Bos taurus RUFY2 (RUN and FYVE domain containing 2) [A0ABI0NMX8]

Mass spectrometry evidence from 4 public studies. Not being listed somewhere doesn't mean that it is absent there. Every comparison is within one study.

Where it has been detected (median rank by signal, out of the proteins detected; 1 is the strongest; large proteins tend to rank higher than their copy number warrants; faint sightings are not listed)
testis — rank 2300 of 4400 (1 study)
granulosa cells — rank 2500 of 4100 (1 study)
arcuate nucleus — rank 2900 of 4300 (1 study)
kidney — rank 3200 of 5200 (1 study)